## Rattus norvegicus Ipcef1 (Interactor protein for cytohesin exchange factors 1)

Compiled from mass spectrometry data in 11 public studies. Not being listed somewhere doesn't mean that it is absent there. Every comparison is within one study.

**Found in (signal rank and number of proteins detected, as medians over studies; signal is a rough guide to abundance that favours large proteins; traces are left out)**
  brain  rank 1600 of 5500 (2 studies, 1200 to 2000)
  cerebral cortex  rank 1700 of 3900 (1 study)
  hippocampus  rank 2400 of 8000 (3 studies, 2300 to 3900)
  frontal cortex  rank 2100 of 5800 (2 studies, 1800 to 2300)
  medial prefrontal cortex  rank 2400 of 4500 (1 study)
  cerebellum molecular layer  rank 3000 of 5100 (1 study)
  nucleus accumbens  rank 3200 of 5900 (2 studies, 2700 to 3700)
  lateral septum  rank 2600 of 3800 (1 study)

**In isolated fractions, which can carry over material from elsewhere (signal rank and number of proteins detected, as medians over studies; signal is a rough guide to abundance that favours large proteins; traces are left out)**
  frontal cortex, synaptosomes  rank 1600 of 6700 (1 study)